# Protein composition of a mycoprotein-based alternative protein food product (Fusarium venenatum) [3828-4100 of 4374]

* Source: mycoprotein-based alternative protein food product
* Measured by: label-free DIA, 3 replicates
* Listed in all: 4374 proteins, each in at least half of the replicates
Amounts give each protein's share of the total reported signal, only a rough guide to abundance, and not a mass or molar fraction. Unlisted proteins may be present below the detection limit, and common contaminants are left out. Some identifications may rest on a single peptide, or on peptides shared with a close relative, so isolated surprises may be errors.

* A0A2L2SNB0 (Radical SAM core domain-containing protein)	5.5 ppm
* A0A2L2T8Y7 (DASH complex subunit SPC19)	5.5 ppm
* A0A2L2T851 (DSBA-like thioredoxin domain-containing protein)	5.5 ppm
* A0A2L2TLL3 (Autophagy-related protein 1)	5.4 ppm
* A0A2L2SUG5 (AB hydrolase-1 domain-containing protein)	5.4 ppm
* A0A2L2TJZ1 (TATA-box-binding protein)	5.4 ppm
* A0A2L2TEL8 (Uncharacterized protein)	5.4 ppm
* A0A2L2TIS4 (DUF1772 domain-containing protein)	5.4 ppm
* A0A2L2TK83 (Protein FYV10)	5.4 ppm
* A0A2L2TSX3 (Zonadhesin)	5.4 ppm
* A0A2L2SU16 (Ubiquitin carboxyl-terminal hydrolase)	5.4 ppm
* A0A2L2TNE5 (U3 small nucleolar RNA-associated protein 22)	5.4 ppm
* A0A2L2TWN5 (GH16 domain-containing protein)	5.4 ppm
* A0A2L2SQN4 (UDENN domain-containing protein)	5.4 ppm
* A0A2L2TZ17 (Aminotransferase class V domain-containing protein)	5.4 ppm
* A0A2L2STU1 (G-patch domain-containing protein)	5.4 ppm
* A0A2L2TL03 (MYND-type zinc finger protein samB)	5.4 ppm
* A0A2L2TQR6 (Flavin reductase like domain-containing protein)	5.4 ppm
* A0A2L2SQ77 (G-patch domain-containing protein)	5.4 ppm
* A0A2L2TA12 (Cystathionine gamma-synthase)	5.4 ppm
* A0A2L2T5J0 (Serine aminopeptidase S33 domain-containing protein)	5.4 ppm
* A0A2L2T0F4 (AAA+ ATPase domain-containing protein)	5.4 ppm
* A0A2L2TYM3 (Major facilitator superfamily (MFS) profile domain-containing protein)	5.3 ppm
* A0A2L2SMW9 (KIX_2 domain-containing protein)	5.3 ppm
* A0A2L2T4D5 (Fumarylacetoacetase-like C-terminal domain-containing protein)	5.3 ppm
* A0A2L2U0C2 (CMP/dCMP-type deaminase domain-containing protein)	5.3 ppm
* A0A2L2T694 (Glycoside hydrolase family 2 protein)	5.3 ppm
* A0A2L2SPG1 (Uncharacterized protein)	5.3 ppm
* A0A2L2TMJ5 (Zn(2)-C6 fungal-type domain-containing protein)	5.3 ppm
* A0A2L2U4P9 (AAA+ ATPase domain-containing protein)	5.3 ppm
* A0A2L2U2L0 (Rnase subunit pop3)	5.3 ppm
* A0A2L2T0T3 (DRBM domain-containing protein)	5.3 ppm
* A0A2L2TJ03 (DAGKc domain-containing protein)	5.3 ppm
* A0A2L2SP63 (RFX-type winged-helix domain-containing protein)	5.3 ppm
* A0A2L2TUK7 (Cep57_MT_bd domain-containing protein)	5.3 ppm
* A0A2L2TXN9 (CSN8/PSMD8/EIF3K domain-containing protein)	5.3 ppm
* A0A2L2T0J0 (Cell cycle inhibitor Nif1)	5.3 ppm
* A0A2L2TQV5 (FMN hydroxy acid dehydrogenase domain-containing protein)	5.3 ppm
* A0A2L2TC58 (Phosphatidylinositol-specific phospholipase C X domain-containing protein)	5.3 ppm
* A0A2L2TWZ7 (Histone deacetylase)	5.3 ppm
* A0A2L2TI98 (peptidylprolyl isomerase)	5.2 ppm
* A0A2L2T0A9 (Midasin)	5.2 ppm
* A0A2L2SUF9 (TRAPP trafficking subunit Trs65)	5.2 ppm
* A0A2L2SR68 (Enoyl reductase (ER) domain-containing protein)	5.2 ppm
* A0A2L2TS13 (H/ACA ribonucleoprotein complex non-core subunit NAF1)	5.2 ppm
* A0A2L2TKU9 (Uncharacterized protein)	5.2 ppm
* A0A2L2SMX5 (WW domain-containing protein)	5.2 ppm
* A0A2L2T367 (Cation-transporting P-type ATPase N-terminal domain-containing protein)	5.1 ppm
* A0A2L2T0L8 (WD_REPEATS_REGION domain-containing protein)	5.1 ppm
* A0A2L2T1J9 (Mitochondrial cytochrome c oxidase assembly factor)	5.1 ppm
* A0A2L2SNZ8 (PH domain-containing protein)	5.1 ppm
* A0A2L2TUB5 (Uncharacterized protein)	5.1 ppm
* A0A2L2TVC8 (PKS_ER domain-containing protein)	5.1 ppm
* A0A2L2SPV1 (Uncharacterized protein)	5.1 ppm
* A0A2L2T5X4 (Peroxin 20)	5.1 ppm
* A0A2L2T126 (PHD-type domain-containing protein)	5.1 ppm
* A0A2L2TES6 (1-phosphatidylinositol-3-phosphate 5-kinase)	5.1 ppm
* A0A2L2T4Z5 (FYVE-type domain-containing protein)	5.1 ppm
* A0A2L2ST32 (Dolichol-phosphate mannosyltransferase subunit 3)	5.1 ppm
* A0A2L2T9M5 (Transcriptional activator)	5.1 ppm
* A0A2L2TT11 (DUF1168 domain-containing protein)	5.1 ppm
* A0A2L2TUC2 (TauD/TfdA-like domain-containing protein)	5 ppm
* A0A2L2T365 (Glucose-methanol-choline oxidoreductase N-terminal domain-containing protein)	5 ppm
* A0A2L2U2F6 (Mitochondrial inner membrane protease subunit 2)	5 ppm
* A0A2L2T6W4 (Altered inheritance of mitochondria protein 24, mitochondrial)	5 ppm
* A0A2L2TQW0 (Apple domain-containing protein)	5 ppm
* A0A2L2T1W0 (Fatty acid desaturase domain-containing protein)	5 ppm
* A0A2L2TVX9 (FAM86 domain-containing protein)	5 ppm
* A0A2L2TFM9 (Myb-like domain-containing protein)	5 ppm
* A0A2L2THN8 (YTH domain-containing protein)	4.9 ppm
* A0A2L2TFA0 (SET domain-containing protein)	4.9 ppm
* A0A2L2TNM6 (Oxidoreductase)	4.9 ppm
* A0A2L2TPK4 (Methyltransferase domain-containing protein)	4.9 ppm
* A0A2L2TDM5 (BZIP domain-containing protein)	4.9 ppm
* A0A2L2U4Q8 (CTP-dependent diacylglycerol kinase 1)	4.9 ppm
* A0A2L2TVQ8 (25S rRNA (uridine-N(3))-methyltransferase BMT5-like domain-containing protein)	4.9 ppm
* A0A2L2TGW8 (Malate dehydrogenase)	4.8 ppm
* A0A2L2SV59 (AA_TRNA_LIGASE_II_ALA domain-containing protein)	4.8 ppm
* A0A2L2TEX0 (AB hydrolase-1 domain-containing protein)	4.8 ppm
* A0A2L2TJ62 (DnaJ homologue subfamily C member 28 conserved domain-containing protein)	4.8 ppm
* A0A2L2TMG8 (FAD-dependent oxidoreductase-like enzyme)	4.8 ppm
* A0A2L2SW06 (NAD(P)-binding domain-containing protein)	4.8 ppm
* A0A2L2T0Q4 (dolichyl-diphosphooligosaccharide--protein glycotransferase)	4.8 ppm
* A0A2L2SU40 (Protein kinase domain-containing protein)	4.8 ppm
* A0A2L2T5E0 (NAD(+) kinase)	4.8 ppm
* A0A2L2TKC4 (DH domain-containing protein)	4.8 ppm
* A0A2L2SNM9 (Rho-GAP domain-containing protein)	4.8 ppm
* A0A2L2TJN8 (4-hydroxy-2-oxoglutarate aldolase, mitochondrial)	4.8 ppm
* A0A2L2SP47 (Ribonuclease P)	4.7 ppm
* A0A2L2SPY9 (C3H1-type domain-containing protein)	4.7 ppm
* A0A2L2TMR6 (Zn(2)-C6 fungal-type domain-containing protein)	4.7 ppm
* PAN3 (PAN2-PAN3 deadenylation complex subunit PAN3)	4.7 ppm
* A0A2L2T2S8 (UBC core domain-containing protein)	4.7 ppm
* A0A2L2U2J8 (DUF974 domain-containing protein)	4.7 ppm
* A0A2L2SVZ5 (Transcriptional regulatory protein RXT2 N-terminal domain-containing protein)	4.7 ppm
* A0A2L2TFH0 (THO complex subunit mft1)	4.7 ppm
* A0A2L2SYC4 (Protein kinase A anchor protein nuclear localisation signal domain-containing protein)	4.7 ppm
* A0A2L2SMX4 (Filamentation protein)	4.6 ppm
* A0A2L2TF99 (RING-type domain-containing protein)	4.6 ppm
* A0A2L2SYJ3 (Heterokaryon incompatibility domain-containing protein)	4.6 ppm
* A0A2L2TBH5 (Uncharacterized protein)	4.6 ppm
* A0A2L2SP27 (Mannosyltransferase)	4.6 ppm
* A0A2L2TJC5 (Nuclear rim protein 1)	4.6 ppm
* A0A2L2TG32 (N-acetyltransferase domain-containing protein)	4.6 ppm
* A0A2L2TK18 (SP-RING-type domain-containing protein)	4.6 ppm
* A0A2L2T525 (Ribonuclease P protein subunit)	4.6 ppm
* A0A2L2TTL8 (Mitotic apparatus protein p62)	4.6 ppm
* A0A2L2TEI1 (Cytochrome b561 domain-containing protein)	4.6 ppm
* A0A2L2TD78 (Carboxypeptidase)	4.6 ppm
* A0A2L2SY32 (Ribonuclease H2 subunit C)	4.6 ppm
* A0A2L2TTG5 (N-alpha-acetyltransferase 40)	4.6 ppm
* A0A2L2SN41 (Vacuolar protein sorting-associated protein 54 C-terminal domain-containing protein)	4.6 ppm
* A0A2L2TXF2 (TAFII28-like protein domain-containing protein)	4.6 ppm
* A0A2L2TN25 (Uncharacterized protein)	4.6 ppm
* A0A2L2TGT5 (Armadillo-like helical domain-containing protein)	4.6 ppm
* A0A2L2TLH4 (Transcription factor domain-containing protein)	4.5 ppm
* A0A2L2SNY9 (Protein RER1)	4.5 ppm
* A0A2L2U3W6 (Non-specific serine/threonine protein kinase)	4.5 ppm
* A0A2L2SZI8 (mRNA-capping enzyme subunit alpha)	4.5 ppm
* A0A2L2SYW7 (Zn(2)-C6 fungal-type domain-containing protein)	4.5 ppm
* A0A2L2TAA2 (chitinase)	4.5 ppm
* A0A2L2SQ21 (White collar 1 protein)	4.5 ppm
* A0A2L2SQG4 (Zinc finger C2H2 LYAR-type domain-containing protein)	4.5 ppm
* A0A2L2TJ05 (AB hydrolase-1 domain-containing protein)	4.5 ppm
* A0A2L2T4E6 (Glutamate carboxypeptidase II)	4.5 ppm
* A0A2L2U4K0 (DUF155 domain-containing protein)	4.5 ppm
* A0A2L2T0W8 (C3H1-type domain-containing protein)	4.4 ppm
* A0A2L2TBN0 (Diphthine--ammonia ligase)	4.4 ppm
* A0A2L2TAI8 (Mediator complex subunit 4)	4.4 ppm
* A0A2L2U2D6 (Uncharacterized protein)	4.4 ppm
* A0A2L2TY21 (Uncharacterized protein)	4.4 ppm
* A0A2L2TSM8 (Carboxypeptidase)	4.4 ppm
* A0A2L2TVK6 (TYR_PHOSPHATASE_2 domain-containing protein)	4.4 ppm
* A0A2L2T989 (Histone chaperone RTT106/FACT complex subunit SPT16-like middle domain-containing protein)	4.4 ppm
* A0A2L2T6V5 (Uncharacterized protein)	4.4 ppm
* A0A2L2SNF2 (Rab-GAP TBC domain-containing protein)	4.4 ppm
* A0A2L2TGU7 (Protein MON2 homolog)	4.4 ppm
* A0A2L2TH35 (mRNA-capping enzyme subunit beta)	4.4 ppm
* A0A2L2STU5 (Uncharacterized protein)	4.4 ppm
* A0A2L2TJL5 (Cytochrome P450)	4.4 ppm
* A0A2L2TYF6 (Interferon-related developmental regulator N-terminal domain-containing protein)	4.3 ppm
* A0A2L2SQH7 (EST1_DNA_bind domain-containing protein)	4.3 ppm
* A0A2L2SW98 (Inositol polyphosphate-related phosphatase domain-containing protein)	4.3 ppm
* A0A2L2T9W9 (2-dehydropantoate 2-reductase)	4.3 ppm
* A0A2L2TLE1 (Ras-GAP domain-containing protein)	4.3 ppm
* A0A2L2TVH1 (TMEM135_C_rich domain-containing protein)	4.3 ppm
* A0A2L2TW89 (Magnesium transporter)	4.3 ppm
* A0A2L2T5J5 (Alpha/beta hydrolase fold-3 domain-containing protein)	4.3 ppm
* A0A2L2TML3 (Mfs transporter)	4.3 ppm
* A0A2L2TTU6 (RNase III domain-containing protein)	4.3 ppm
* A0A2L2STC3 (Sec2p domain-containing protein)	4.3 ppm
* A0A2L2SXX6 (OPT family small oligopeptide transporter)	4.3 ppm
* A0A2L2TUK1 (LIM zinc-binding domain-containing protein)	4.3 ppm
* A0A2L2T5F9 (Serine/arginine repetitive matrix protein 1)	4.3 ppm
* A0A2L2SR81 (PRK domain-containing protein)	4.3 ppm
* A0A2L2TTM0 (Acyltransferase MbtK/IucB-like conserved domain-containing protein)	4.3 ppm
* A0A2L2TST7 (Putative adhesin domain-containing protein)	4.2 ppm
* A0A2L2TCS2 (Thioredoxin domain-containing protein)	4.2 ppm
* A0A2L2TBZ6 (BPL/LPL catalytic domain-containing protein)	4.2 ppm
* A0A2L2TEW2 (SH3 domain-containing protein)	4.2 ppm
* A0A2L2T8B9 (Helicase ATP-binding domain-containing protein)	4.2 ppm
* A0A2L2T1F4 (UPF0183 protein)	4.2 ppm
* A0A2L2T958 (Histone acetyltransferases subunit 3)	4.2 ppm
* A0A2L2TCP7 (Uncharacterized protein)	4.2 ppm
* A0A2L2THA0 (Nudix hydrolase domain-containing protein)	4.2 ppm
* A0A2L2SN08 (C2H2-type domain-containing protein)	4.2 ppm
* A0A2L2T3D7 (Amino acid transporter transmembrane domain-containing protein)	4.2 ppm
* A0A2L2TE15 (WD_REPEATS_REGION domain-containing protein)	4.1 ppm
* A0A2L2T1S8 (PAS domain-containing protein)	4.1 ppm
* A0A2L2T491 (ADP-ribosylation factor-like protein 2)	4.1 ppm
* A0A2L2TY94 (J domain-containing protein)	4.1 ppm
* A0A2L2TVU5 (alpha-1,2-Mannosidase)	4.1 ppm
* A0A2L2TXV8 (Mediator of RNA polymerase II transcription subunit 6)	4.1 ppm
* A0A2L2TFT6 (VanZ-like domain-containing protein)	4.1 ppm
* A0A2L2SUF2 (Dolichyl-diphosphooligosaccharide--protein glycosyltransferase subunit OST2)	4.1 ppm
* A0A2L2TEB9 (APH domain-containing protein)	4 ppm
* A0A2L2T0A2 (Mannose-P-dolichol utilization defect 1 protein homolog)	4 ppm
* A0A2L2TN86 (Peptidase A1 domain-containing protein)	4 ppm
* A0A2L2TNP1 (J domain-containing protein)	4 ppm
* A0A2L2SXM6 (SSD domain-containing protein)	4 ppm
* A0A2L2TK75 (Conserved oligomeric Golgi complex subunit 1)	4 ppm
* A0A2L2TX98 (Calponin-homology (CH) domain-containing protein)	4 ppm
* A0A2L2T9R5 (Helicase ATP-binding domain-containing protein)	4 ppm
* A0A2L2SY95 (Amine oxidase)	4 ppm
* A0A2L2T8R0 (Tuberous sclerosis 1)	4 ppm
* A0A2L2T4Y8 (Bromodomain associated domain-containing protein)	4 ppm
* A0A2L2TI90 (DUF7053 domain-containing protein)	3.9 ppm
* A0A2L2TPQ5 (Na_H_Exchanger domain-containing protein)	3.9 ppm
* A0A2L2SNG7 (t-SNARE coiled-coil homology domain-containing protein)	3.9 ppm
* A0A2L2TC08 (UPF0643 protein)	3.9 ppm
* A0A2L2THY0 (Uncharacterized protein)	3.9 ppm
* A0A2L2T2E8 (Fms interacting protein)	3.9 ppm
* A0A2L2T2P0 (Cation efflux protein cytoplasmic domain-containing protein)	3.9 ppm
* A0A2L2T2V4 (HIT-type domain-containing protein)	3.9 ppm
* A0A2L2U368 (Zn(2)-C6 fungal-type domain-containing protein)	3.9 ppm
* A0A2L2SR39 (Cdp-alcohol phosphatidyltransferase protein)	3.9 ppm
* A0A2L2TBK9 (Zn(2)-C6 fungal-type domain-containing protein)	3.9 ppm
* A0A2L2T021 (HIT domain-containing protein)	3.8 ppm
* A0A2L2TAR5 (Cwf18 domain-containing protein)	3.8 ppm
* A0A2L2TTP0 (Cupin 2 conserved barrel domain-containing protein)	3.8 ppm
* A0A2L2STZ6 (Long-chain-alcohol oxidase)	3.8 ppm
* A0A2L2TR41 (Dihydrodipicolinate synthase)	3.8 ppm
* A0A2L2TIJ2 (Zn(2)-C6 fungal-type domain-containing protein)	3.8 ppm
* A0A2L2STM3 (DUF155 domain-containing protein)	3.8 ppm
* A0A2L2T9K7 (Chitin synthase)	3.8 ppm
* A0A2L2TIZ3 (Mitochondrial import inner membrane translocase subunit Tim21)	3.8 ppm
* A0A2L2T5W3 (IPT/TIG domain-containing protein)	3.8 ppm
* A0A2L2TD90 (Mannosyltransferase)	3.8 ppm
* A0A2L2T6I0 (RRM domain-containing protein)	3.8 ppm
* A0A2L2SPT6 (Delta(14)-sterol reductase)	3.8 ppm
* A0A2L2TBN6 (Uncharacterized protein)	3.8 ppm
* A0A2L2TQI6 (MIF4G domain-containing protein)	3.8 ppm
* A0A2L2TCJ6 (Agmatinase)	3.8 ppm
* A0A2L2T6W3 (Pathway-specific nitrogen regulator)	3.7 ppm
* A0A2L2TFP7 (Sde2 N-terminal ubiquitin domain-containing protein)	3.7 ppm
* A0A2L2SQA8 (Exocyst complex component EXO84)	3.7 ppm
* A0A2L2TVI8 (DNA-directed RNA polymerase)	3.7 ppm
* A0A2L2TUZ6 (RGS domain-containing protein)	3.7 ppm
* A0A2L2T125 (Oxidoreductase)	3.7 ppm
* A0A2L2TIX7 (Uncharacterized protein)	3.7 ppm
* A0A2L2SNE8 (WD repeat protein mio zinc-ribbon like domain-containing protein)	3.7 ppm
* A0A2L2U0M9 (Uncharacterized protein)	3.7 ppm
* A0A2L2T8U0 (DUF218 domain-containing protein)	3.7 ppm
* A0A2L2SSP7 (CT20 family protein)	3.7 ppm
* A0A2L2TR72 (FAD-binding PCMH-type domain-containing protein)	3.7 ppm
* A0A2L2T8J1 (N-acetylglucosamine-induced protein 1)	3.7 ppm
* A0A2L2TC18 (Probable dipeptidyl-aminopeptidase B)	3.7 ppm
* A0A2L2T1R6 (Ribonuclease)	3.7 ppm
* A0A2L2U4I5 (Uncharacterized protein)	3.7 ppm
* A0A2L2STN5 (Nitrogen regulatory protein areA GATA-like domain-containing protein)	3.7 ppm
* A0A2L2TX57 (CRIB domain-containing protein)	3.6 ppm
* A0A2L2TST8 (Uncharacterized protein)	3.6 ppm
* A0A2L2TMH0 (GH18 domain-containing protein)	3.6 ppm
* A0A2L2TES8 (Pre-mRNA-splicing factor CWC26)	3.6 ppm
* A0A2L2TPF4 (FAS1 domain-containing protein)	3.6 ppm
* A0A2L2SYC2 (CBM21 domain-containing protein)	3.6 ppm
* A0A2L2SSA3 (Protein-L-isoaspartate O-methyltransferase)	3.6 ppm
* A0A2L2T028 (MalT-like TPR region domain-containing protein)	3.6 ppm
* A0A2L2TEJ6 (Alpha-taxilin)	3.6 ppm
* A0A2L2T675 (Pisatin demethylase)	3.6 ppm
* A0A2L2TSY9 (Uncharacterized protein)	3.6 ppm
* A0A2L2TLG5 (HIT-type domain-containing protein)	3.5 ppm
* A0A2L2TXC6 (Exocyst complex component SEC15)	3.5 ppm
* A0A2L2SUZ3 (SH3 domain-containing protein)	3.5 ppm
* A0A2L2T575 (Zn(2)-C6 fungal-type domain-containing protein)	3.5 ppm
* A0A2L2TKX4 (4'-phosphopantetheinyl transferase domain-containing protein)	3.5 ppm
* A0A2L2TUR0 (Protein kinase domain-containing protein)	3.5 ppm
* A0A2L2TZZ8 (Oxidoreductase)	3.5 ppm
* A0A2L2TT18 (Tethering factor for nuclear proteasome STS1)	3.5 ppm
* A0A2L2T4Z3 (L-tryptophan decarboxylase PsiD-like domain-containing protein)	3.5 ppm
* A0A2L2TST4 (HAUS augmin-like complex subunit 6 N-terminal domain-containing protein)	3.5 ppm
* A0A2L2TC78 (Zinc finger PHD-type domain-containing protein)	3.5 ppm
* A0A2L2T9D6 (Pantothenate kinase)	3.5 ppm
* A0A2L2T1K8 (Phosphodiesterase)	3.5 ppm
* A0A2L2T5F6 (CNNM transmembrane domain-containing protein)	3.5 ppm
* A0A2L2TX12 (Transcription initiation protein SPT3)	3.5 ppm
* A0A2L2TCT8 (Nuclear speckle splicing regulatory protein 1 N-terminal domain-containing protein)	3.4 ppm
* A0A2L2TIK7 (Uncharacterized protein)	3.4 ppm
* A0A2L2TAB6 (Letm1 RBD domain-containing protein)	3.4 ppm
* A0A2L2TEC7 (EXPERA domain-containing protein)	3.4 ppm
* A0A2L2THB8 (Dilute domain-containing protein)	3.4 ppm
* A0A2L2TF20 (Zn(2)-C6 fungal-type domain-containing protein)	3.4 ppm
* A0A2L2TAT7 (FAD dependent oxidoreductase domain-containing protein)	3.4 ppm
* A0A2L2T504 (Elongin-A)	3.4 ppm
* A0A2L2TN45 (Thiol-specific monooxygenase)	3.4 ppm
* A0A2L2T0X5 (RRM domain-containing protein)	3.4 ppm
* A0A2L2TUY0 (Ketoreductase (KR) domain-containing protein)	3.4 ppm
* A0A2L2SQQ8 (Diaminohydroxyphosphoribosylamino-pyrimidine deaminase)	3.4 ppm
* A0A2L2TEX9 (FAD-binding FR-type domain-containing protein)	3.4 ppm
* A0A2L2TJ37 (CX9C domain-containing protein)	3.3 ppm
* A0A2L2T5E5 (Mediator of RNA polymerase II transcription subunit 14)	3.3 ppm
* A0A2L2U1T8 (Major facilitator superfamily (MFS) profile domain-containing protein)	3.3 ppm
* A0A2L2T393 (ABC transporter domain-containing protein)	3.3 ppm